# Vitis vinifera VIT_08s0040g01700 (Isocitrate dehydrogenase)

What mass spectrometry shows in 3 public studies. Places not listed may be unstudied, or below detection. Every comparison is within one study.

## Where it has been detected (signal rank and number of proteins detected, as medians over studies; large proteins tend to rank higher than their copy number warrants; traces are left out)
- berry skin (Vitis vinifera with Vitis labrusca) | #110 of 820 (1 study)
- berry skin | #140 of 1000 (1 study)
- berry skin (Vitis vinifera with Vitis berlandieri with Vitis riparia) | #160 of 1000 (1 study)
- leaf | #320 of 2900 (1 study)
- leaf petiole (Vitis vinifera with Grapevine red blotch virus) | #400 of 4000 (1 study)
- leaf (Vitis vinifera with Grapevine red blotch virus) | #360 of 3000 (1 study)
- leaf petiole | #430 of 3900 (1 study)
- berry mesocarp | #300 of 1400 (1 study)
- young leaf | #440 of 2400 (1 study)
- young leaf (Vitis vinifera with Grapevine red blotch virus) | #490 of 2400 (1 study)